**Maize leaf metabolites after Cochliobolus heterostrophus infection versus mock at 28°C**

Maize seedlings grown at 28°C had their third leaf spotted with either a spore suspension of Cochliobolus heterostrophus, the southern leaf blight fungus, or a mock solution. Leaves were harvested 72 hours later. A targeted metabolite panel was measured by reversed-phase UHPLC-Orbitrap mass spectrometry in positive mode. Infected samples include lesion tissue and fungal material.

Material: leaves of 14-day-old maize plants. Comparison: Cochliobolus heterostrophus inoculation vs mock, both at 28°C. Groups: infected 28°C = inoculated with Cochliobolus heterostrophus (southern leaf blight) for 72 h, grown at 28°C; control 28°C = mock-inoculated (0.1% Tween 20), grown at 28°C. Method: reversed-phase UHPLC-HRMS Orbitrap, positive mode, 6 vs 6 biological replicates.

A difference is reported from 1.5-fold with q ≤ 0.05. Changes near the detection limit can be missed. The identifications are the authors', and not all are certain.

Of 48 compounds tested, 15 were higher and 2 lower in “infected 28°C” than in “control 28°C”.

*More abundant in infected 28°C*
molecule	fold	same direction in
Naringenin	120-fold	6/6
p-Coumaric acid	110-fold	6/6
Arginine	26-fold	6/6
Isocitric acid	12-fold	6/6
Abscisic acid	6-fold	6/6
Ferulic acid	4-fold	6/6
Phenylalanine	3.8-fold	6/6
Anthranilic acid	3.4-fold	6/6
Lysine	3.3-fold	6/6
Histidine	3.3-fold	6/6
Tyrosine	3.2-fold	6/6
Isoleucine	3-fold	6/6
Leucine	3-fold	6/6
Glucosamine	2.4-fold	6/6
Serine	1.9-fold	6/6

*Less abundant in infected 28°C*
name	fold	same direction in
3-Phosphoglyceric acid	6.6-fold	5/6
Glutathione	3-fold	6/6

The largest increases are in naringenin and p-coumaric acid, products of the phenylalanine pathway that supplies lignin and flavonoid defences. Phenylalanine and tyrosine, the precursors of this pathway, also rise. Abscisic acid and several amino acids increase as well.